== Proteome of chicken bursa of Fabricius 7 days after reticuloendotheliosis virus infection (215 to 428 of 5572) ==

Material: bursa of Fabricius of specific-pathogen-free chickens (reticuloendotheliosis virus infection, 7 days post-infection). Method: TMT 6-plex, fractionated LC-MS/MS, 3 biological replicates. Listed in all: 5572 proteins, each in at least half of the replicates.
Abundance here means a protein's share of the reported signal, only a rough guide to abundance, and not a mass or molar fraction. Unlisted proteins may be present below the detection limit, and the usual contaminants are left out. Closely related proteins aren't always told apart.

PBRM1 (Protein polybromo-1) [Q90941]: 0.077%; HDGF (Heparin binding growth factor) [A0A1D5PAE4]: 0.077%; PPP1R12A (Protein phosphatase 1 regulatory subunit 12A) [Q90623]: 0.076%; PTPRC (Protein tyrosine phosphatase lambda(predicted)) [A0A1D5P441]: 0.076%; RPS27A (Ubiquitin-ribosomal protein eS31 fusion protein) [P79781]: 0.075%; MAP4 (Microtubule-associated protein) [A0A1D5NW88]: 0.075%; YARS1 (Tyrosine--tRNA ligase, cytoplasmic) [Q5ZJ08]: 0.075%; cRPS11 (Ribosomal protein S11) [Q98TH5]: 0.074%; ACO1 (Cytoplasmic aconitate hydratase) [Q90875]: 0.074%; TOP2B (DNA topoisomerase 2-beta) [O42131]: 0.074%; AIRC (Multifunctional protein ADE2) [P38024]: 0.074%; RUVBL1 (RuvB-like helicase) [F1N8Z4]: 0.074%; IMPDH2 (Inosine-5-monophosphate dehydrogenase) [Q5F4A4]: 0.073%; CAPZB (F-actin-capping protein subunit beta) [A0A452J864]: 0.073%; LRP1 (Low-density lipoprotein receptor-related protein 1) [P98157]: 0.073%; NUP153 (Nucleoporin 153) [A0A1D5PXQ1]: 0.073%; RFC1 (Replication factor C subunit 1) [F1NEP9]: 0.072%; PDLIM1 (PDZ and LIM domain 1) [E1C852]: 0.072%; EVL (WH1 domain-containing protein) [F1NYH8]: 0.072%; AP3B1 (AP-3 complex subunit beta) [E1BW97]: 0.072%; VDAC2 (Voltage dependent anion channel 2(predicted)) [F6T197]: 0.072%; ARHGDIB (Rho GDP dissociation inhibitor beta(predicted)) [F1NLT8]: 0.072%; RPS6 (Small ribosomal subunit protein eS6) [P47838]: 0.072%; OLA1 (Obg-like ATPase 1) [Q5ZM25]: 0.072%; TNS1 (Tensin-1) [Q04205]: 0.071%; LOC423693 (Nucleolar RNA helicase 2-like(predicted)) [A0A3Q3A8C7]: 0.071%; ATP5A1Z (ATP synthase subunit alpha) [A0A1D5PN54]: 0.071%; CCT3 (T-complex protein 1 subunit gamma) [A0A3Q2UA96]: 0.071%; FAM129A (Niban apoptosis regulator 1(predicted)) [F1NG00]: 0.071%.
GOLGB1 (Golgin B1) [A0A3Q2UEK8]: 0.07%; EFTUD2 (116 kDa U5 small nuclear ribonucleoprotein component) [Q5F3X4]: 0.07%; PTPN6 (Tyrosine-protein phosphatase non-receptor type) [F1N843]: 0.07%; SEPT6 (Septin-type G domain-containing protein) [A0A1L1RNQ9]: 0.07%; LOC107049046 (60S ribosomal protein L17 (Fragment)(predicted)) [A0A1D5PR40]: 0.07%; DHX15 (DEAH-box helicase 15(predicted)) [F1NHI3]: 0.069%; RBM12B (RNA binding motif protein 12B(predicted)) [Q5ZHZ9]: 0.069%; Ii (Invariant chain isoform p41) [Q6J613]: 0.069%; NPEPPS (Aminopeptidase puromycin sensitive) [A0A3Q2UDT6]: 0.069%; GPI (Glucose-6-phosphate isomerase) [F1NIJ6]: 0.068%; ACTR3 (Actin-related protein 3) [Q90WD0]: 0.068%; POSTN (Periostin(predicted)) [A0A3Q2U321]: 0.068%; HP1BP3 (Heterochromatin protein 1-binding protein 3) [Q5ZM33]: 0.068%; PSMC1 (26S proteasome regulatory subunit 4) [Q90732]: 0.068%; SMCHD1 (Structural maintenance of chromosomes flexible hinge domain containing 1) [E1C832]: 0.068%; HSPE1 (Heat shock protein 10) [O42283]: 0.068%; DEK (SAP domain-containing protein) [Q5F422]: 0.068%; GARS (Glycyl-tRNA synthetase(predicted)) [Q5ZHR4]: 0.068%; DARS (AA_TRNA_LIGASE_II domain-containing protein) [Q5ZJQ6]: 0.067%; DDX23 (DEAD-box helicase 23) [A0A1D5PUG6]: 0.067%; LOC107057078 (Aldedh domain-containing protein) [E1BT93]: 0.067%; ALDH9A1 (Aldehyde dehydrogenase 9 family member A1) [F1NMN7]: 0.067%; SF3A1 (Splicing factor 3a subunit 1(predicted)) [F1NU16]: 0.067%; NID1 (Nidogen 1) [A0A1D5PJ08]: 0.067%; CTTN (SH3 domain-containing protein) [F1NU55]: 0.067%; CAST (CAST(predicted)) [A0A1D5PFJ2]: 0.067%; TPP2 (Tripeptidyl peptidase 2) [F1P257]: 0.067%; GSPT2 (Tr-type G domain-containing protein) [A0A1D5PYQ3]: 0.067%; LOC101749377 (Heterogeneous nuclear ribonucleoprotein L(predicted)) [A0A3Q2TSX5]: 0.067%.
ANXA11 (Annexin) [A0A1D5PN32]: 0.066%; IDH1 (Isocitrate dehydrogenase) [F1NPG2]: 0.066%; ACAC (Acetyl-CoA carboxylase) [P11029]: 0.066%; CAND1 (Cullin associated and neddylation dissociated 1) [A0A3Q2U962]: 0.066%; EPS15 (Epidermal growth factor receptor pathway substrate 15(predicted)) [A0A1D5P2M3]: 0.066%; ATRX (ATRX chromatin remodeler) [E1C8H5]: 0.066%; ITGB1 (Integrin beta-1) [P07228]: 0.066%; STRAP (Serine-threonine kinase receptor-associated protein) [Q5ZL33]: 0.066%; CALD1 (Caldesmon) [P12957]: 0.066%; DOCK8 (Dedicator of cytokinesis 8) [E1C3X1]: 0.066%; RPL24 (TRASH domain-containing protein) [A0A1L1RLL0]: 0.065%; VILL (Villin like) [E1C5U6]: 0.065%; JUP (Plakoglobin) [E1C1V3]: 0.065%; HSPD1 (60 kDa heat shock protein, mitochondrial) [Q5ZL72]: 0.065%; LAMB2 (Laminin beta 2-like chain(predicted)) [A0A1D5PMA9]: 0.065%; DDX39B (Spliceosome RNA helicase DDX39B) [Q5ZHZ0]: 0.065%; COL12A1 (Collagen alpha-1(XII) chain) [P13944]: 0.065%; PPIA (Peptidyl-prolyl cis-trans isomerase) [D0EKR3]: 0.065%; PURH (Aminoimidazole-4-carboxamide ribonucleotidetransformylase/IMP cyclohydrolase) [Q5XKY5]: 0.065%; CCT5 (Chaperonin containing TCP1 subunit 5(predicted)) [Q5F411]: 0.065%; NCAPD2 (Condensin complex subunit 1) [A0A1L1RND5]: 0.064%; P08106 (Heat shock 70 kDa protein): 0.064%; QARS (Glutaminyl-tRNA synthetase 1(predicted)) [A0A1D5PUZ2]: 0.064%; IMMT (MICOS complex subunit MIC60) [F1P3U1]: 0.064%; CSDE1 (Cold shock domain containing E1(predicted)) [E1BQF9]: 0.064%; TJP1 (Tight junction protein 1) [A0A1D5NWX9]: 0.064%; RIF1 (Telomere-associated protein RIF1) [E1C2U2]: 0.063%; CATHB1 (Cathelicidin-B1) [Q5F378]: 0.063%; ACTR2 (Actin-related protein 2) [P53488]: 0.063%.
tcp-1 (T-complex protein 1 subunit delta) [Q9I8D6]: 0.063%; LAMB1 (Laminin subunit beta-1) [F1NJ23]: 0.063%; EHD3 (EH domain containing 3(predicted)) [F1NGM0]: 0.063%; BCLAF1 (BCL2 associated transcription factor 1) [A0A1D5PC74]: 0.063%; LDHB (L-lactate dehydrogenase B chain) [P00337]: 0.063%; SDHA (Succinate dehydrogenase [ubiquinone] flavoprotein subunit, mitochondrial) [Q9YHT1]: 0.062%; MYOF (Myoferlin(predicted)) [A0A1D5NT41]: 0.062%; GFPT1 (Glutamine--fructose-6-phosphate transaminase 1(predicted)) [A0A1D5PXH4]: 0.062%; API5 (Apoptosis inhibitor 5) [Q5ZMW3]: 0.062%; RPL4 (Ribos_L4_asso_C domain-containing protein) [A0A1D5NUQ4]: 0.062%; ASS1 (Argininosuccinate synthase) [E1BR38]: 0.062%; PSMD2 (26S proteasome non-ATPase regulatory subunit 2) [E1BX02]: 0.062%; BIRC6 (Baculoviral IAP repeat containing 6) [A0A3Q3AG44]: 0.061%; LTA4H (Leukotriene A(4) hydrolase) [A0A1D5PAE8]: 0.061%; NACA (NAC-A/B domain-containing protein) [A0A1L1RNL6]: 0.061%; SPEN (Spen family transcriptional repressor) [A0A1D5P140]: 0.061%; G3BP1 (G3BP stress granule assembly factor 1(predicted)) [Q5ZMN1]: 0.061%; SMARCC1 (SWI/SNF related, matrix associated, actin dependent regulator of chromatin subfamily c member 1) [A0A1D5PAT5]: 0.061%; LONP1 (Lon protease homolog, mitochondrial) [A0A1D5NYJ2]: 0.061%; LASP1 (LIM and SH3 protein 1) [D2Z1L9]: 0.061%; PCNP (PEST proteolytic signal-containing nuclear protein(predicted)) [F1NMQ3]: 0.061%; SNX2 (PX domain-containing protein) [F1NZX7]: 0.061%; RPL18A (60S ribosomal protein L18a) [F1NPD3]: 0.061%; EEA1 (Early endosome antigen 1) [A0A3Q3AUG2]: 0.061%; DSG2 (Desmoglein 2) [F1NJD5]: 0.061%; EEF1D (Eukaryotic translation elongation factor 1 delta) [A0A1D5PPL7]: 0.061%; VCL (Vinculin) [P12003]: 0.061%; ATP1B1 (Sodium/potassium-transporting ATPase subunit beta) [F1NSV6]: 0.06%; OGT (O-linked N-acetylglucosamine (GlcNAc) transferase) [A0A1D5P0Y1]: 0.06%.
THOP1 (Thimet oligopeptidase 1) [A0A1L1RUL3]: 0.06%; RPS16 (Ribosomal protein S16) [R4GGJ0]: 0.06%; LOC419333 (Disheveled-associated activator of morphogenesis 1(predicted)) [E1BVU8]: 0.06%; LDHA (L-lactate dehydrogenase A chain) [P00340]: 0.059%; ADD1 (Aldolase_II domain-containing protein) [F1ND55]: 0.059%; BTK (Tyrosine-protein kinase BTK) [Q8JH64]: 0.059%; RBM12 (RNA binding motif protein 12(predicted)) [A0A1D5PFX6]: 0.059%; POLR2B (DNA-directed RNA polymerase subunit beta) [F1NCB0]: 0.059%; LRBA (LPS responsive beige-like anchor protein) [A0A1D5PIU8]: 0.059%; P01875 (Ig mu chain C region): 0.059%; PLCG2 (1-phosphatidylinositol 4,5-bisphosphate phosphodiesterase gamma) [A0A1D5PHP4]: 0.059%; NUCB2 (Nucleobindin 2(predicted)) [F1NGB1]: 0.059%; CPNE1 (Copine 1(predicted)) [F1NKY6]: 0.059%; PDIA6 (Protein disulfide isomerase family A member 6) [F1NK96]: 0.059%; SERBP1 (HABP4_PAI-RBP1 domain-containing protein) [F1NYE5]: 0.059%; PRKCD (Protein kinase C delta type) [A0A1D5PXN4]: 0.059%; SCP2 (Sterol carrier protein 2) [Q07598]: 0.059%; UGGT1 (UDP-glucose glycoprotein glucosyltransferase 1) [A0A1D5NZ55]: 0.059%; KIF11 (Kinesin motor domain-containing protein) [A0A1D5NUY2]: 0.059%; NEMF (Nuclear export mediator factor(predicted)) [F1N8T0]: 0.059%; EIF4G2 (Eukaryotic translation initiation factor 4 gamma 2) [F1NQU7]: 0.059%; TAGLN (Transgelin) [P19966]: 0.059%; ARHGAP45 (Minor histocompatibility protein HA-1 isoform A(predicted)) [A0A1D5PEV3]: 0.059%; NPM1 (Nucleophosmin) [P16039]: 0.059%; HNRNPH3 (Heterogeneous nuclear ribonucleoprotein H3(predicted)) [Q5F3D2]: 0.059%; SKIV2L2 (Mtr4 exosome RNA helicase(predicted)) [F1N993]: 0.058%; A0A3Q2U2Y3 (Cell division cycle and apoptosis regulator 1(predicted)): 0.058%; PSMD1 (26S proteasome non-ATPase regulatory subunit 1) [Q5F418]: 0.058%; UQCRC1 (Ubiquinol-cytochrome c reductase core protein 1) [F1NAC6]: 0.058%.
RPL32 (60S ribosomal protein L32(predicted)) [E1BVB1]: 0.058%; ARHGAP24 (Rho GTPase activating protein 24) [A0A3Q2TW29]: 0.058%; OGDH (Transket_pyr domain-containing protein) [A0A3Q3ARC0]: 0.058%; TCEA1 (Transcription elongation factor A1(predicted)) [Q5ZHQ8]: 0.058%; ACAT1 (Acetyl-CoA acetyltransferase 1(predicted)) [E1C0Q5]: 0.058%; UBAP2L (Ubiquitin associated protein 2 like) [H9L3J8]: 0.058%; NUP205 (Nucleoporin 205) [E1BV83]: 0.058%; Aiolos (Lymphoid transcription factor) [Q9PU55]: 0.057%; HMGB1 (High mobility group protein B1) [Q9YH06]: 0.057%; UGP2 (UTP--glucose-1-phosphate uridylyltransferase) [A0A1D5P0A1]: 0.057%; MYBBP1A (MYB binding protein 1a) [A0A1D5PUM1]: 0.057%; STAT1 (Signal transducer and activator of transcription) [Q5ZJK3]: 0.057%; CTSD (Cathepsin D) [Q05744]: 0.057%; WAPL (WAPL domain-containing protein) [A0A3Q2UC69]: 0.057%; TALDO1 (Transaldolase) [A0A1D5PC23]: 0.057%; LOC430067 (Dynamin 2) [A0A1D5PI72]: 0.057%; SEC31A (Protein transport protein Sec31A) [Q5F3X8]: 0.057%; RBMXL1 (RRM domain-containing protein) [F1NZD3]: 0.057%; LARP1 (La ribonucleoprotein domain family member 1) [A0A1D5PFY6]: 0.056%; SH3KBP1 (SH3 domain containing kinase binding protein 1(predicted)) [Q5ZMQ7]: 0.056%; RBM22 (Pre-mRNA-splicing factor RBM22) [Q5ZM16]: 0.056%; NUP155 (Nucleoporin 155) [F1NPS0]: 0.056%; STAG2 (Stromal antigen 2) [A0A1D5PY29]: 0.056%; HSPH1 (Heat shock protein family H (Hsp110) member 1(predicted)) [E1BT08]: 0.056%; YWHAQ (14-3-3 protein theta) [Q5ZMD1]: 0.056%; PIT54 (PIT 54(predicted)) [A0A1L1S0P1]: 0.056%; ITGAV (Integrin alpha-V) [P26008]: 0.056%; GCN1 (GCN1 activator of EIF2AK4) [A0A3Q3B2M9]: 0.056%; CTSB (Cathepsin B) [P43233]: 0.056%.
RPS19 (Ribosomal protein S19) [A0A1D5PDV6]: 0.056%; UQCRC2 (Ubiquinol-cytochrome c reductase core protein 2) [A0A1L1RXE9]: 0.056%; DCTN1 (Dynactin subunit 1) [P35458]: 0.056%; EIF2S3 (Eukaryotic translation initiation factor 2 subunit 3) [Q5ZMS3]: 0.056%; VRK1 (Protein kinase domain-containing protein) [F1NDK1]: 0.055%; STMN1 (Stathmin) [P31395]: 0.055%; CKB (Creatine kinase B-type) [P05122]: 0.055%; ANXA6 (Annexin A6) [P51901]: 0.055%; RAB1B (RAB1A, member RAS oncogene family(predicted)) [A0A1L1RP46]: 0.055%; RPA1 (Replication protein A 70 kDa DNA-binding subunit) [Q5ZJJ2]: 0.055%; CTSC (Pept_C1 domain-containing protein) [F1NWG2]: 0.055%; SON (SON DNA binding protein(predicted)) [A0A3Q2TXG3]: 0.055%; WBP11 (WW domain-binding protein 11(predicted)) [E1BSG7]: 0.055%; VPS4B (AAA domain-containing protein) [Q5ZMI9]: 0.055%; CNDP2 (M20_dimer domain-containing protein) [F1P463]: 0.055%; ARPC1B (Actin-related protein 2/3 complex subunit) [Q5ZI99]: 0.055%; LOC100859276 (RNA binding motif protein 4) [A0A1D5NXB3]: 0.055%; NUP98 (Nucleoporin 98) [A0A1D5PBD8]: 0.055%; LOC107051177 (RuvB-like helicase) [A0A3Q2U7I7]: 0.054%; XPNPEP1 (X-prolyl aminopeptidase 1) [F1P0A1]: 0.054%; FMNL1 (Formin like 1) [Q5F3R6]: 0.054%; NPEPL1 (Aminopeptidase like 1) [F1NSZ4]: 0.054%; UBTF (Upstream binding transcription factor) [A0A3Q2UAH3]: 0.054%; ARHGEF6 (Rho guanine nucleotide exchange factor 6) [Q5ZLR6]: 0.054%; RPL13 (Large ribosomal subunit protein eL13) [P41125]: 0.054%; CLASP2 (CLIP-associating protein 2(predicted)) [A0A3Q2UJ67]: 0.054%; USP10 (Ubiquitin carboxyl-terminal hydrolase 10) [Q5ZJN4]: 0.054%; PLG (Plasminogen) [F1NWX6]: 0.054%; NSF (Vesicle-fusing ATPase) [E1BQU4]: 0.054%.
LPP (Lipoma-preferred partner homolog) [Q5F464]: 0.054%; MDH1 (Malate dehydrogenase, cytoplasmic) [Q5ZME2]: 0.054%; PARP4 [A0A1D5PL17]: 0.054%; LOC426023 (Poly(rC) binding protein 2) [A0A1D5P893]: 0.054%; RPS10 (S10_plectin domain-containing protein) [E1C4N0]: 0.053%; H3-IX (Histone H3.3) [P84247]: 0.053%; DYNC1LI1 (Cytoplasmic dynein 1 light intermediate chain 1) [Q90828]: 0.053%; RCC2 (Regulator of chromosome condensation 2) [A0A1D5NZM5]: 0.053%; COL6A1 (Collagen alpha-1(VI) chain) [P20785]: 0.053%; PSMC2 (AAA domain-containing protein) [Q5ZMB8]: 0.053%; AKAP12 (A-kinase anchoring protein 12) [A0A1D5PLE4]: 0.053%.